SPOC domain-containing protein (CHLRE_03g155850v5) in Chlamydomonas reinhardtii

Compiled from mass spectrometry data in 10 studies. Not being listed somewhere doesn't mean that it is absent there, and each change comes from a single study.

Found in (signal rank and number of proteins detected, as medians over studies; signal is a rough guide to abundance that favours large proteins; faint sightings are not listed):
cultured cells [rank 1900 of 3400 (9 studies, middle half 1700 to 2200)]

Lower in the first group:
Chlamydomonas reinhardtii CC-4349 cells grown photoautotrophically; very low CO2 (24 h) vs high CO2, in wild type: 2.7× (n=6)
Chlamydomonas reinhardtii CC-4349 cells grown photoautotrophically; very low CO2 (24 h) vs high CO2, in CP12 deletion mutant: 2.2× (n=6)

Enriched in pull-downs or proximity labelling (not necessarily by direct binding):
anti-HA pull-downs from Chlamydomonas reinhardtii cells; HA-tagged uL5 pull-down (chloramphenicol) vs untagged control pull-down: 11× (n=3)
anti-HA pull-downs from Chlamydomonas reinhardtii cells; HA-tagged uS3 pull-down (chloramphenicol) vs wild-type untagged control pull-down: quantified only in uS3 chloramphenicol (n=3)